# Mus musculus Traf5 – TNF receptor-associated factor 5

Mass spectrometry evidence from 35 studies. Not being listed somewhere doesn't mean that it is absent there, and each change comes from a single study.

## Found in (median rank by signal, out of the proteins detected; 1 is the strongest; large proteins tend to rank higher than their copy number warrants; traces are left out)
peritoneal mast cells  #1100 of 4700 (1 study)
right atrium  #2300 of 5500 (1 study)
spleen B cells  #2500 of 5900 (2 studies, 2400 to 2700)
naive CD4+ T cells  #2200 of 4200 (2 studies, 1500 to 2900)
preosteoclasts  #2900 of 5600 (1 study)
CD4+ T cells  #3500 of 7200 (4 studies, 3100 to 5200)
muscle stem cells  #3400 of 6900 (1 study)
marginal zone B cells  #3100 of 4900 (1 study)
splenic marginal zone B cells  #3100 of 4900 (1 study)
B cells  #3700 of 6800 (2 studies, 2200 to 5200)
visceral adipose tissue  #4200 of 8700 (1 study)
NIH-3T3 cells  #3900 of 6200 (2 studies, 3500 to 4200)
subcutaneous adipose tissue  #4800 of 8700 (1 study)
embryonic fibroblasts  #4800 of 8600 (2 studies, 3300 to 6200)
CD8+ T cells  #4600 of 7400 (2 studies, 4400 to 4800)
bone marrow inflammatory monocytes  #4400 of 6700 (1 study)
spinal cord macrophages  #4900 of 8400 (1 study)
microglia  #4500 of 6800 (2 studies, 3900 to 5100)
lung  #5400 of 9700 (1 study)
thoracic aorta  #5300 of 7900 (1 study)
spleen  #5500 of 8100 (3 studies, 3900 to 5600)

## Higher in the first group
brown adipose tissue of adult male C57BL/6J mice; diet-induced obesity (high-fat diet) vs normal chow control: 3.3x (n=6)
mouse EPP2 pancreatic cancer cells with doxycycline-induced Cas9; Elp3 knockout vs control, both DMSO: 1.6x (n=5)
mouse EPP2 pancreatic cancer cells with doxycycline-induced Cas9; Elp3 knockout vs control, both with 50 nM rapamycin: 1.5x (n=5)
spleen of C57BL/6J mice; 4 weeks vs 1 week of age: 1.8x (n=10)

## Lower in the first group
splenic follicular B cells from mice, sorted and activated in culture with anti-IgM and IL-4 for 24 h; Myc knockout vs control: 3.5x (n=3)
primary B cells from mouse lymph nodes; activated vs naive: 4.4x (n=3)
B cells purified from lymph nodes of adult C57BL/6 mice; anti-CD40 (40 h) vs naive: 1.6x (n=3)
B cells purified from lymph nodes of adult C57BL/6 mice; anti-CD40 + IL-4 (40 h) vs naive: 3.1x (n=3)
B cells purified from lymph nodes of adult C57BL/6 mice; anti-IgM (40 h) vs naive: 2.5x (n=3)
B cells purified from lymph nodes of adult C57BL/6 mice; anti-IgM + anti-CD40 (40 h) vs naive: 2.5x (n=3); this study has 2 more such comparisons
mouse CD8 T cells activated and expanded in culture for 8 days; Dot1l knockout vs wild type: 1.6x (n=4)
mouse CD8 T cells activated and expanded in culture for 8 days; SGC-0946 vs DMSO: 1.8x (n=4)
CD8+ T cells from wild-type mice; CD3/CD28 stimulation for 48 h vs not stimulated, Foxk1 knockout: 1.5x (n=4)
mouse embryonic fibroblasts and early iPSC colonies during reprogramming with Yamanaka factors; day 3 vs day 0 of reprogramming, wild-type: 3x (n=3)
in vitro polarised CD4+ T cells from spleen and lymph nodes of mice; pathogenic Th2 (TSLP + anti-GITR) vs classical Th2 polarisation, in HDAC1 knockout cells: 1.6x (n=4)

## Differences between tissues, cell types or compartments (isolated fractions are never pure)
Mus musculus T-cell blasts; TIS vs parental cell lysate: 27x higher (n=3)
Mus musculus T-cell blasts; exosomes vs parental cell lysate: 4.7x higher (n=3)